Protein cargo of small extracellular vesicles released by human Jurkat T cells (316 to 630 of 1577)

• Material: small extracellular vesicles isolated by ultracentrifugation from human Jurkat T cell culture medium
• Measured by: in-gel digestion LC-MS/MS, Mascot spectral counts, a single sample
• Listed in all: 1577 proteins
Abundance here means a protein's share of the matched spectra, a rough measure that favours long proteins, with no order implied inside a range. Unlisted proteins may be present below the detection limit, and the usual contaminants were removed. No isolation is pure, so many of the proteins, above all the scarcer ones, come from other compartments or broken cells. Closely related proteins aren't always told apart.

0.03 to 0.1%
ABCE1 (ATP-binding cassette sub-family E member 1) [P61221]: known location: cytoplasm and mitochondrion; ACACA (Acetyl-CoA carboxylase 1) [Q13085]: known location: cytoplasm and cytosol; ACAT2 (Acetyl-CoA acetyltransferase, cytosolic) [Q9BWD1]: known location: cytoplasm and cytosol; ACO1 (Cytoplasmic aconitate hydratase) [P21399]: known location: cytoplasm and cytosol; ACOT7 (Cytosolic acyl coenzyme A thioester hydrolase) [O00154]: known location: cytoplasm and cytosol; ACTN1 (Alpha-actinin-1) [P12814]: known location: cytoplasm and cytoskeleton; ADAM10 (Disintegrin and metalloproteinase domain-containing protein 10) [O14672]: known location: cell membrane and Golgi; AEBP1 (Adipocyte enhancer-binding protein 1) [Q8IUX7]: known location: secreted and cytoplasm; AKR1B1 (Aldo-keto reductase family 1 member B1) [P15121]: known location: cytoplasm; AKR7A2 (Aflatoxin B1 aldehyde reductase member 2) [O43488]: known location: mitochondrion and Golgi; ALDH16A1 (Aldehyde dehydrogenase family 16 member A1) [Q8IZ83]; ALDH9A1 (4-trimethylaminobutyraldehyde dehydrogenase) [P49189]: known location: cytoplasm and cytosol; ALDOC (Fructose-bisphosphate aldolase C) [P09972]; ANXA1 (Annexin A1) [P04083]: known location: nucleus and cytoplasm; APEH (Acylamino-acid-releasing enzyme) [P13798]: known location: cytoplasm; APRT (Adenine phosphoribosyltransferase) [P07741]: known location: cytoplasm; AQR (RNA helicase aquarius) [O60306]: known location: nucleus and nucleoplasm; ARF1 (ADP-ribosylation factor 1) [P84077]: known location: Golgi and synapse; ARF3 (ADP-ribosylation factor 3) [P61204]: known location: Golgi and cytoplasm; ARHGDIB (Rho GDP-dissociation inhibitor 2) [P52566]: known location: cytoplasm and cytosol.
ARPC3 (Actin-related protein 2/3 complex subunit 3) [O15145]: known location: cytoplasm and cytoskeleton; ASNS (Asparagine synthetase [glutamine-hydrolyzing]) [P08243]; ATP12A (Potassium-transporting ATPase alpha chain 2) [P54707]: known location: apical cell membrane; ATP1A4 (Sodium/potassium-transporting ATPase subunit alpha-4) [Q13733]: known location: cell membrane; ATP2B1 (Plasma membrane calcium-transporting ATPase 1) [P20020]: known location: cell membrane and basolateral cell membrane; ATP2B2 (Plasma membrane calcium-transporting ATPase 2) [Q01814]: known location: cell membrane and synapse; ATP2B3 (Plasma membrane calcium-transporting ATPase 3) [Q16720]: known location: cell membrane and presynaptic cell membrane; ATP4A (Potassium-transporting ATPase alpha chain 1) [P20648]: known location: apical cell membrane; ATP5F1A (ATP synthase F(1) complex subunit alpha, mitochondrial) [P25705]: known location: mitochondrion and cell membrane; ATP5F1B (ATP synthase F(1) complex subunit beta, mitochondrial) [P06576]: known location: mitochondrion; ATP6V1A (V-type proton ATPase catalytic subunit A) [P38606]: known location: cytoplasm and cytosol; C3 (Complement C3) [P01024]: known location: secreted and cell surface; CAP1 (Adenylyl cyclase-associated protein 1) [Q01518]: known location: cell membrane; CAPZA2 (F-actin-capping protein subunit alpha-2) [P47755]; CAPZB (F-actin-capping protein subunit beta) [P47756]: known location: cytoplasm and cytoskeleton; CCT6B (T-complex protein 1 subunit zeta-2) [Q92526]: known location: cytoplasm; CD2 (T-cell surface antigen CD2) [P06729]: known location: cell membrane; CD47 (Leukocyte surface antigen CD47) [Q08722]: known location: cell membrane; CDK1 (Cyclin-dependent kinase 1) [P06493]: known location: nucleus and cytoplasm; CIT (Citron Rho-interacting kinase) [O14578]: known location: cytoplasm.
CLIC1 (Chloride intracellular channel protein 1) [O00299]: known location: nucleus and cytoplasm; COPB2 (Coatomer subunit beta') [P35606]: known location: cytoplasm and cytosol; COPG1 (Coatomer subunit gamma-1) [Q9Y678]: known location: cytoplasm and Golgi; COPS3 (COP9 signalosome complex subunit 3) [Q9UNS2]: known location: cytoplasm and nucleus; CTPS1 (CTP synthase 1) [P17812]: known location: cytoplasm and cytosol; CUL4A (Cullin-4A) [Q13619]; CUL4B (Cullin-4B) [Q13620]: known location: cytoplasm and nucleus; CYFIP1 (Cytoplasmic FMR1-interacting protein 1) [Q7L576]: known location: cytoplasm and perinuclear region; CYFIP2 (Cytoplasmic FMR1-interacting protein 2) [Q96F07]: known location: cytoplasm and nucleus; DDX21 (Nucleolar RNA helicase 2) [Q9NR30]: known location: nucleus and nucleolus; DDX39B (Spliceosome RNA helicase DDX39B) [Q13838]: known location: nucleus and cytoplasm; DDX3X (ATP-dependent RNA helicase DDX3X) [O00571]: known location: cell membrane and nucleus; DDX6 (Probable ATP-dependent RNA helicase DDX6) [P26196]: known location: cytoplasm and p-body; DEF6 (Differentially expressed in FDCP 6 homolog) [Q9H4E7]: known location: cytoplasm and cell membrane; DHX16 (Pre-mRNA-splicing factor ATP-dependent RNA helicase DHX16) [O60231]: known location: nucleus and nucleoplasm; DHX30 (ATP-dependent RNA helicase DHX30) [Q7L2E3]: known location: cytoplasm and mitochondrion; DKC1 (H/ACA ribonucleoprotein complex subunit DKC1) [O60832]: known location: nucleus and nucleolus; DNM2 (Dynamin-2) [P50570]: known location: cytoplasm and cytoskeleton; DNMT1 (DNA (cytosine-5)-methyltransferase 1) [P26358]: known location: nucleus; DOCK10 (Dedicator of cytokinesis protein 10) [Q96BY6]: known location: nucleus and cytoplasm.
EEF1A2 (Elongation factor 1-alpha 2) [Q05639]: known location: endoplasmic reticulum; EEF1D (Elongation factor 1-delta) [P29692]: known location: nucleus; EIF2S1 (Eukaryotic translation initiation factor 2 subunit 1) [P05198]: known location: cytoplasm and stress granule; EIF2S3 (Eukaryotic translation initiation factor 2 subunit 3) [P41091]: known location: cytoplasm and cytosol; EIF2S3B (Eukaryotic translation initiation factor 2 subunit 3B) [Q2VIR3]; EIF3D (Eukaryotic translation initiation factor 3 subunit D) [O15371]: known location: cytoplasm; EIF3E (Eukaryotic translation initiation factor 3 subunit E) [P60228]: known location: cytoplasm and nucleus; EIF3F (Eukaryotic translation initiation factor 3 subunit F) [O00303]: known location: cytoplasm; EIF3I (Eukaryotic translation initiation factor 3 subunit I) [Q13347]: known location: cytoplasm; EIF3K (Eukaryotic translation initiation factor 3 subunit K) [Q9UBQ5]: known location: nucleus and cytoplasm; ELMO1 (Engulfment and cell motility protein 1) [Q92556]: known location: cytoplasm and cell membrane; FARSB (Phenylalanine--tRNA ligase beta subunit) [Q9NSD9]: known location: cytoplasm; FKBP4 (Peptidyl-prolyl cis-trans isomerase FKBP4) [Q02790]: known location: cytoplasm and cytosol; FLT1 (Vascular endothelial growth factor receptor 1) [P17948]: known location: cell membrane and endosome; FNBP1 (Formin-binding protein 1) [Q96RU3]: known location: cytoplasm and cytoskeleton; FTO (Alpha-ketoglutarate-dependent dioxygenase FTO) [Q9C0B1]: known location: nucleus and cytoplasm; G6PD (Glucose-6-phosphate 1-dehydrogenase) [P11413]: known location: cytoplasm and cytosol; GANAB (Neutral alpha-glucosidase AB) [Q14697]: known location: endoplasmic reticulum and Golgi; GMDS (GDP-mannose 4,6 dehydratase) [O60547]; GMPS (GMP synthase [glutamine-hydrolyzing]) [P49915]: known location: cytoplasm and cytosol.
GNAI1 (Guanine nucleotide-binding protein G(i) subunit alpha-1) [P63096]: known location: nucleus and cytoplasm; GNAI3 (Guanine nucleotide-binding protein G(i) subunit alpha-3) [P08754]: known location: cytoplasm and cell membrane; GNAQ (Guanine nucleotide-binding protein G(q) subunit alpha) [P50148]: known location: cell membrane and Golgi; GNAS (Guanine nucleotide-binding protein G(s) subunit alpha isoforms short) [P63092]: known location: cell membrane; GNB1 (Guanine nucleotide-binding protein G(I)/G(S)/G(T) subunit beta-1) [P62873]; GNB2 (Guanine nucleotide-binding protein G(I)/G(S)/G(T) subunit beta-2) [P62879]: known location: cytoplasm and perinuclear region; GNB4 (Guanine nucleotide-binding protein subunit beta-4) [Q9HAV0]; GSTP1 (Glutathione S-transferase P) [P09211]: known location: cytoplasm and mitochondrion; HAT1 (Histone acetyltransferase type B catalytic subunit) [O14929]: known location: nucleus and mitochondrion; HCFC1 (Host cell factor 1) [P51610]: known location: cytoplasm and nucleus; HDAC1 (Histone deacetylase 1) [Q13547]: known location: nucleus; HDAC2 (Histone deacetylase 2) [Q92769]: known location: nucleus and cytoplasm; HLA-B (HLA class I histocompatibility antigen, B alpha chain) [P01889]: known location: cell membrane and endoplasmic reticulum; HLA-C (HLA class I histocompatibility antigen, C alpha chain) [P10321]: known location: cell membrane and endoplasmic reticulum; HLA-H (Putative HLA class I histocompatibility antigen, alpha chain H) [P01893]: known location: cell membrane; HMGCS1 (Hydroxymethylglutaryl-CoA synthase, cytoplasmic) [Q01581]: known location: cytoplasm; HMGN1 (Non-histone chromosomal protein HMG-14) [P05114]: known location: nucleus and cytoplasm; HNRNPA1 (Heterogeneous nuclear ribonucleoprotein A1) [P09651]: known location: nucleus and cytoplasm; HNRNPH1 (Heterogeneous nuclear ribonucleoprotein H) [P31943]: known location: nucleus and nucleoplasm; HNRNPL (Heterogeneous nuclear ribonucleoprotein L) [P14866]: known location: nucleus and nucleoplasm.
HNRNPR (Heterogeneous nuclear ribonucleoprotein R) [O43390]: known location: nucleus and microsome; HSP90B1 (Endoplasmin) [P14625]: known location: endoplasmic reticulum and sarcoplasmic reticulum lumen; HSPA4 (Heat shock 70 kDa protein 4) [P34932]: known location: cytoplasm; HSPA5 (Endoplasmic reticulum chaperone BiP) [P11021]: known location: endoplasmic reticulum and melanosome; HSPA7 (Putative heat shock 70 kDa protein 7) [P48741]; HSPD1 (60 kDa heat shock protein, mitochondrial) [P10809]: known location: mitochondrion; ICAM3 (Intercellular adhesion molecule 3) [P32942]: known location: membrane; IDH1 (Isocitrate dehydrogenase [NADP] cytoplasmic) [O75874]: known location: cytoplasm and cytosol; IDH2 (Isocitrate dehydrogenase [NADP], mitochondrial) [P48735]: known location: mitochondrion; IFI16 (Gamma-interferon-inducible protein 16) [Q16666]: known location: nucleus and cytoplasm; IGF2R (Cation-independent mannose-6-phosphate receptor) [P11717]: known location: Golgi and endosome membrane; ITGA4 (Integrin alpha-4) [P13612]: known location: membrane; ITGB2 (Integrin beta-2) [P05107]: known location: cell membrane and membrane raft; JUP (Junction plakoglobin) [P14923]: known location: cell junction and adherens junction; KDM1A (Lysine-specific histone demethylase 1A) [O60341]: known location: nucleus and chromosome; KIF23 (Kinesin-like protein KIF23) [Q02241]: known location: nucleus and cytoplasm; KIF5B (Kinesin-1 heavy chain) [P33176]: known location: cytoplasm and cytoskeleton; KRT18 (Keratin, type I cytoskeletal 18) [P05783]: known location: nucleus and cytoplasm; LANCL1 (Glutathione S-transferase LANCL1) [O43813]: known location: cytoplasm and cell membrane; LAP3 (Cytosol aminopeptidase) [P28838]: known location: cytoplasm.
LDLR (Low-density lipoprotein receptor) [P01130]: known location: cell membrane and membrane; LUC7L3 (Luc7-like protein 3) [O95232]: known location: nucleus; MAPK1 (Mitogen-activated protein kinase 1) [P28482]: known location: cytoplasm and cytoskeleton; MARCKSL1 (MARCKS-related protein) [P49006]: known location: cytoplasm and cytoskeleton; MARS1 (Methionine--tRNA ligase, cytoplasmic) [P56192]: known location: cytoplasm and cytosol; MCM4 (DNA replication licensing factor MCM4) [P33991]: known location: nucleus and chromosome; MCM6 (DNA replication licensing factor MCM6) [Q14566]: known location: nucleus and chromosome; MOV10 (Helicase MOV-10) [Q9HCE1]: known location: cytoplasm and p-body; MTA1 (Metastasis-associated protein MTA1) [Q13330]: known location: nucleus and cytoplasm; MTA2 (Metastasis-associated protein MTA2) [O94776]: known location: nucleus; MTREX (Exosome RNA helicase MTR4) [P42285]: known location: nucleus and nucleoplasm; MYH14 (Myosin-14) [Q7Z406]; MYL6 (Myosin light polypeptide 6) [P60660]; NAP1L4 (Nucleosome assembly protein 1-like 4) [Q99733]: known location: nucleus and cytoplasm; NCL (Nucleolin) [P19338]: known location: nucleus and nucleolus; NHERF1 (Na(+)/H(+) exchange regulatory cofactor NHE-RF1) [O14745]: known location: cytoplasm and apical cell membrane; NMT1 (Glycylpeptide N-tetradecanoyltransferase 1) [P30419]: known location: cytoplasm and cytosol; NONO (Non-POU domain-containing octamer-binding protein) [Q15233]: known location: nucleus and nucleolus; NOP2 (28S rRNA (cytosine(4447)-C(5))-methyltransferase) [P46087]: known location: nucleus and nucleolus; NPEPPS (Puromycin-sensitive aminopeptidase) [P55786]: known location: cytoplasm and cytosol.
NPM1 (Nucleophosmin) [P06748]: known location: nucleus and nucleolus; NUMA1 (Nuclear mitotic apparatus protein 1) [Q14980]: known location: nucleus and nucleoplasm; NUP54 (Nucleoporin p54) [Q7Z3B4]: known location: nucleus and nuclear pore complex; PAFAH1B1 (Platelet-activating factor acetylhydrolase IB subunit beta) [P43034]: known location: cytoplasm and cytoskeleton; PDS5B (Sister chromatid cohesion protein PDS5 homolog B) [Q9NTI5]: known location: nucleus; PFAS (Phosphoribosylformylglycinamidine synthase) [O15067]: known location: cytoplasm; PFKL (ATP-dependent 6-phosphofructokinase, liver type) [P17858]: known location: cytoplasm; PFN1 (Profilin-1) [P07737]: known location: cytoplasm and cytoskeleton; PGAM1 (Phosphoglycerate mutase 1) [P18669]; PGAM2 (Phosphoglycerate mutase 2) [P15259]; PGD (6-phosphogluconate dehydrogenase, decarboxylating) [P52209]: known location: cytoplasm; PHGDH (D-3-phosphoglycerate dehydrogenase) [O43175]; PLCG1 (1-phosphatidylinositol 4,5-bisphosphate phosphodiesterase gamma-1) [P19174]: known location: cell projection and lamellipodium; POLR2B (DNA-directed RNA polymerase II subunit RPB2) [P30876]: known location: nucleus; POTEJ (POTE ankyrin domain family member J) [P0CG39]; PPAT (Amidophosphoribosyltransferase) [Q06203]; PPIA (Peptidyl-prolyl cis-trans isomerase A) [P62937]: known location: cytoplasm and secreted; PPP2CA (Serine/threonine-protein phosphatase 2A catalytic subunit alpha isoform) [P67775]: known location: cytoplasm and nucleus; PPP2CB (Serine/threonine-protein phosphatase 2A catalytic subunit beta isoform) [P62714]: known location: cytoplasm and nucleus; PPP2R2A (Serine/threonine-protein phosphatase 2A 55 kDa regulatory subunit B alpha isoform) [P63151].
PRKAR1A (cAMP-dependent protein kinase type I-alpha regulatory subunit) [P10644]: known location: cell membrane; PRMT5 (Protein arginine N-methyltransferase 5) [O14744]: known location: cytoplasm and nucleus; PRPF31 (U4/U6 small nuclear ribonucleoprotein Prp31) [Q8WWY3]: known location: nucleus and cajal body; PSMA8 (Proteasome subunit alpha-type 8) [Q8TAA3]: known location: nucleus; PSMB6 (Proteasome subunit beta type-6) [P28072]: known location: cytoplasm and nucleus; PSMB7 (Proteasome subunit beta type-7) [Q99436]: known location: cytoplasm and nucleus; PSMB9 (Proteasome subunit beta type-9) [P28065]: known location: cytoplasm and nucleus; PSMC1 (26S proteasome regulatory subunit 4) [P62191]: known location: cytoplasm and nucleus; PSMC2 (26S proteasome regulatory subunit 7) [P35998]: known location: cytoplasm; PSMC3 (26S proteasome regulatory subunit 6A) [P17980]: known location: cytoplasm and nucleus; PSMC4 (26S proteasome regulatory subunit 6B) [P43686]: known location: cytoplasm and nucleus; PSMC5 (26S proteasome regulatory subunit 8) [P62195]: known location: cytoplasm and nucleus; PSMC6 (26S proteasome regulatory subunit 10B) [P62333]: known location: cytoplasm and nucleus; PSMD13 (26S proteasome non-ATPase regulatory subunit 13) [Q9UNM6]; PSMD14 (26S proteasome non-ATPase regulatory subunit 14) [O00487]; PSMD6 (26S proteasome non-ATPase regulatory subunit 6) [Q15008]; PURA (Transcriptional activator protein Pur-alpha) [Q00577]: known location: nucleus; PURB (Transcriptional regulator protein Pur-beta) [Q96QR8]: known location: nucleus; QARS1 (Glutamine--tRNA ligase) [P47897]: known location: cytoplasm and cytosol; RAB10 (Ras-related protein Rab-10) [P61026]: known location: cytoplasmic vesicle membrane and Golgi.
RAB11B (Ras-related protein Rab-11B) [Q15907]: known location: recycling endosome membrane and cytoplasmic vesicle; RAB14 (Ras-related protein Rab-14) [P61106]: known location: recycling endosome and early endosome membrane; RAB1A (Ras-related protein Rab-1A) [P62820]: known location: Golgi and endoplasmic reticulum; RAB1C (Putative Ras-related protein Rab-1C) [Q92928]: known location: membrane and cytoplasm; RAB35 (Ras-related protein Rab-35) [Q15286]: known location: cell membrane and membrane; RAB6A (Ras-related protein Rab-6A) [P20340]: known location: Golgi and cytoplasmic vesicle; RAB7A (Ras-related protein Rab-7a) [P51149]: known location: cytoplasmic vesicle and phagosome membrane; RAB8A (Ras-related protein Rab-8A) [P61006]: known location: cell membrane and Golgi; RAC2 (Ras-related C3 botulinum toxin substrate 2) [P15153]: known location: cytoplasm; RACGAP1 (Rac GTPase-activating protein 1) [Q9H0H5]: known location: nucleus and cytoplasm; RALY (RNA-binding protein Raly) [Q9UKM9]: known location: nucleus; RAP1A (Ras-related protein Rap-1A) [P62834]: known location: cell membrane and cytoplasm; RAP1B (Ras-related protein Rap-1b) [P61224]: known location: cell membrane and cytoplasm; RARS1 (Arginine--tRNA ligase, cytoplasmic) [P54136]: known location: cytoplasm and cytosol; RCC1 (Regulator of chromosome condensation) [P18754]: known location: nucleus and chromosome; RECQL (ATP-dependent DNA helicase Q1) [P46063]: known location: nucleus; ROCK1 (Rho-associated protein kinase 1) [Q13464]: known location: cytoplasm and cytoskeleton; RPA2 (Replication protein A 32 kDa subunit) [P15927]: known location: nucleus and pml body; RPL12 (Large ribosomal subunit protein uL11) [P30050]: known location: cytoplasm; RPL13AP3 (Putative ribosomal protein uL13-like) [Q6NVV1].
RPL14 (Large ribosomal subunit protein eL14) [P50914]: known location: cytoplasm; RPL17 (Large ribosomal subunit protein uL22) [P18621]: known location: cytoplasm; RPL18A (Large ribosomal subunit protein eL20) [Q02543]: known location: cytoplasm; RPL22 (Large ribosomal subunit protein eL22) [P35268]: known location: cytoplasm; RPL26 (Large ribosomal subunit protein uL24) [P61254]: known location: cytoplasm; RPL26L1 (Ribosomal protein uL24-like) [Q9UNX3]; RPL27 (Large ribosomal subunit protein eL27) [P61353]: known location: cytoplasm and cytosol; RPL27A (Large ribosomal subunit protein uL15) [P46776]: known location: cytoplasm; RPL30 (Large ribosomal subunit protein eL30) [P62888]: known location: cytoplasm; RPL31 (Large ribosomal subunit protein eL31) [P62899]: known location: cytoplasm; RPL35A (Large ribosomal subunit protein eL33) [P18077]: known location: cytoplasm; RPL36 (Large ribosomal subunit protein eL36) [Q9Y3U8]: known location: cytoplasm and cytosol; RPLP0P6 (Putative ribosomal protein uL10-like) [Q8NHW5]; RPLP2 (Large ribosomal subunit protein P2) [P05387]; RPS11 (Small ribosomal subunit protein uS17) [P62280]: known location: cytoplasm and nucleus; RPS14 (Small ribosomal subunit protein uS11) [P62263]: known location: cytoplasm and nucleus; RPS20 (Small ribosomal subunit protein uS10) [P60866]: known location: cytoplasm; RPS23 (Small ribosomal subunit protein uS12) [P62266]: known location: cytoplasm and cytosol; RPS24 (Small ribosomal subunit protein eS24) [P62847]: known location: cytoplasm and nucleus; RPS25 (Small ribosomal subunit protein eS25) [P62851]: known location: cytoplasm.
RPS4Y1 (Small ribosomal subunit protein eS4, Y isoform 1) [P22090]; RRM1 (Ribonucleoside-diphosphate reductase large subunit) [P23921]: known location: cytoplasm; RSL1D1 (Ribosomal L1 domain-containing protein 1) [O76021]: known location: nucleus and nucleolus; RUVBL1 (RuvB-like 1) [Q9Y265]: known location: nucleus and nucleoplasm; SARS1 (Serine--tRNA ligase, cytoplasmic) [P49591]: known location: cytoplasm and nucleus; SEPTIN11 (Septin-11) [Q9NVA2]: known location: cytoplasm and cytoskeleton; SEPTIN2 (Septin-2) [Q15019]: known location: cytoplasm and cytoskeleton; SEPTIN8 (Septin-8) [Q92599]: known location: cytoplasm and cytoskeleton; SEPTIN9 (Septin-9) [Q9UHD8]: known location: cytoplasm and cytoskeleton; SF3A1 (Splicing factor 3A subunit 1) [Q15459]: known location: nucleus; SF3A2 (Splicing factor 3A subunit 2) [Q15428]: known location: nucleus; SFN (14-3-3 protein sigma) [P31947]: known location: cytoplasm and nucleus; SHMT1 (Serine hydroxymethyltransferase, cytosolic) [P34896]: known location: cytoplasm; SHMT2 (Serine hydroxymethyltransferase, mitochondrial) [P34897]: known location: mitochondrion and cytoplasm; SIT1 (Signaling threshold-regulating transmembrane adapter 1) [Q9Y3P8]: known location: cell membrane; SLC1A5 (Neutral amino acid transporter B(0)) [Q15758]: known location: cell membrane and melanosome; SMARCA4 (SWI/SNF-related matrix-associated actin-dependent regulator of chromatin subfamily A member 4) [P51532]: known location: nucleus; SMARCA5 (SWI/SNF-related matrix-associated actin-dependent regulator of chromatin subfamily A member 5) [O60264]: known location: nucleus and chromosome; SMARCC1 (SWI/SNF complex subunit SMARCC1) [Q92922]: known location: nucleus and cytoplasm; SMARCD1 (SWI/SNF-related matrix-associated actin-dependent regulator of chromatin subfamily D member 1) [Q96GM5]: known location: nucleus.
SMARCD2 (SWI/SNF-related matrix-associated actin-dependent regulator of chromatin subfamily D member 2) [Q92925]: known location: nucleus; SMC1A (Structural maintenance of chromosomes protein 1A) [Q14683]: known location: nucleus and chromosome; SMC3 (Structural maintenance of chromosomes protein 3) [Q9UQE7]: known location: nucleus and chromosome; SMC4 (Structural maintenance of chromosomes protein 4) [Q9NTJ3]: known location: nucleus and cytoplasm; SNRPA1 (U2 small nuclear ribonucleoprotein A') [P09661]: known location: nucleus; SNRPB (Small nuclear ribonucleoprotein-associated proteins B and B') [P14678]: known location: cytoplasm and cytosol; SNRPD2 (Small nuclear ribonucleoprotein Sm D2) [P62316]: known location: cytoplasm and cytosol; SNRPN (Small nuclear ribonucleoprotein-associated protein N) [P63162]: known location: nucleus; SRP72 (Signal recognition particle subunit SRP72) [O76094]: known location: cytoplasm and endoplasmic reticulum; SRRT (Serrate RNA effector molecule homolog) [Q9BXP5]: known location: nucleus and nucleoplasm; SRSF3 (Serine/arginine-rich splicing factor 3) [P84103]: known location: nucleus and cytoplasm; SSBP1 (Single-stranded DNA-binding protein, mitochondrial) [Q04837]: known location: mitochondrion; SSRP1 (FACT complex subunit SSRP1) [Q08945]: known location: nucleus and nucleolus; STIP1 (Stress-induced-phosphoprotein 1) [P31948]: known location: cytoplasm and nucleus; STMN1 (Stathmin) [P16949]: known location: cytoplasm and cytoskeleton; SUB1 (Activated RNA polymerase II transcriptional coactivator p15) [P53999]: known location: nucleus; SYNCRIP (Heterogeneous nuclear ribonucleoprotein Q) [O60506]: known location: cytoplasm and microsome; TARS1 (Threonine--tRNA ligase 1, cytoplasmic) [P26639]: known location: cytoplasm; TBCD (Tubulin-specific chaperone D) [Q9BTW9]: known location: cell junction and tight junction; TFRC (Transferrin receptor protein 1) [P02786]: known location: cell membrane and melanosome.
THBS1 (Thrombospondin-1) [P07996]: known location: secreted and cell surface; THOC1 (THO complex subunit 1) [Q96FV9]: known location: nucleus and nucleoplasm; THOP1 (Thimet oligopeptidase) [P52888]: known location: cytoplasm; TLN2 (Talin-2) [Q9Y4G6]: known location: cytoplasm and cell junction; TOP1MT (DNA topoisomerase I, mitochondrial) [Q969P6]: known location: mitochondrion; TPI1 (Triosephosphate isomerase) [P60174]: known location: cytoplasm; TPM4 (Tropomyosin alpha-4 chain) [P67936]: known location: cytoplasm and cytoskeleton; TRA2B (Transformer-2 protein homolog beta) [P62995]: known location: nucleus; VPS35 (Vacuolar protein sorting-associated protein 35) [Q96QK1]: known location: cytoplasm and membrane; VPS37B (Vacuolar protein sorting-associated protein 37B) [Q9H9H4]: known location: late endosome membrane; WDR82 (WD repeat-containing protein 82) [Q6UXN9]: known location: nucleus and chromosome; XPO7 (Exportin-7) [Q9UIA9]: known location: cytoplasm and nucleus; XPOT (Exportin-T) [O43592]: known location: nucleus and cytoplasm; YBX2 (Y-box-binding protein 2) [Q9Y2T7]: known location: cytoplasm and nucleus.

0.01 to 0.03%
ACTL6B (Actin-like protein 6B) [O94805]: known location: nucleus; ADSL (Adenylosuccinate lyase) [P30566]; AMPD3 (AMP deaminase 3) [Q01432]; ANXA4 (Annexin A4) [P09525]: known location: zymogen granule membrane; ARF4 (ADP-ribosylation factor 4) [P18085]: known location: Golgi and membrane; ARF5 (ADP-ribosylation factor 5) [P84085]: known location: Golgi and cytoplasm; CACYBP (Calcyclin-binding protein) [Q9HB71]: known location: nucleus and cytoplasm; CDK2 (Cyclin-dependent kinase 2) [P24941]: known location: cytoplasm and cytoskeleton; DBN1 (Drebrin) [Q16643]: known location: cytoplasm and cell projection; DCTN2 (Dynactin subunit 2) [Q13561]: known location: cytoplasm and cytoskeleton; DNM1 (Dynamin-1) [Q05193]: known location: cell membrane and membrane; EIF3H (Eukaryotic translation initiation factor 3 subunit H) [O15372]: known location: cytoplasm; ELP1 (Elongator complex protein 1) [O95163]: known location: cytoplasm and nucleus; FEN1 (Flap endonuclease 1) [P39748]: known location: nucleus and nucleolus; FGFR2 (Fibroblast growth factor receptor 2) [P21802]: known location: cell membrane and Golgi; GFPT1 (Glutamine--fructose-6-phosphate aminotransferase [isomerizing] 1) [Q06210]; GNAT3 (Guanine nucleotide-binding protein G(t) subunit alpha-3) [A8MTJ3]: known location: cytoplasm; GNE (Bifunctional UDP-N-acetylglucosamine 2-epimerase/N-acetylmannosamine kinase) [Q9Y223]: known location: cytoplasm and cytosol; GNL1 (Guanine nucleotide-binding protein-like 1) [P36915]; GYS1 (Glycogen [starch] synthase, muscle) [P13807].
HNRNPA2B1 (Heterogeneous nuclear ribonucleoproteins A2/B1) [P22626]: known location: nucleus and nucleoplasm; HNRNPF (Heterogeneous nuclear ribonucleoprotein F) [P52597]: known location: nucleus and nucleoplasm; HSP90AB4P (Putative heat shock protein HSP 90-beta 4) [Q58FF6]: known location: cytoplasm; MICAL1 ([F-actin]-monooxygenase MICAL1) [Q8TDZ2]: known location: cytoplasm and cytoskeleton; MYO18A (Unconventional myosin-XVIIIa) [Q92614]: known location: Golgi and cytoplasm; PCBP1 (Poly(rC)-binding protein 1) [Q15365]: known location: nucleus and cytoplasm; PKLR (Pyruvate kinase PKLR) [P30613]; PPP1R7 (Protein phosphatase 1 regulatory subunit 7) [Q15435]: known location: nucleus; PSME3 (Proteasome activator complex subunit 3) [P61289]: known location: nucleus and cytoplasm; RAB15 (Ras-related protein Rab-15) [P59190]: known location: cell membrane; RHOG (Rho-related GTP-binding protein RhoG) [P84095]: known location: cell membrane; RNASEH2A (Ribonuclease H2 subunit A) [O75792]: known location: nucleus; RPL29 (Large ribosomal subunit protein eL29) [P47914]: known location: cytoplasm; RPS12 (Small ribosomal subunit protein eS12) [P25398]: known location: cytoplasm and nucleus; SLC7A5 (Large neutral amino acids transporter small subunit 1) [Q01650]: known location: apical cell membrane and cell membrane; SRPK1 (SRSF protein kinase 1) [Q96SB4]: known location: cytoplasm and nucleus; SRSF8 (Serine/arginine-rich splicing factor 8) [Q9BRL6]: known location: nucleus; SSB (Lupus La protein) [P05455]: known location: nucleus; TSG101 (Tumor susceptibility gene 101 protein) [Q99816]: known location: cytoplasm and early endosome membrane; TUBGCP2 (Gamma-tubulin complex component 2) [Q9BSJ2]: known location: cytoplasm and cytoskeleton.
UGP2 (UTP--glucose-1-phosphate uridylyltransferase) [Q16851]: known location: cytoplasm.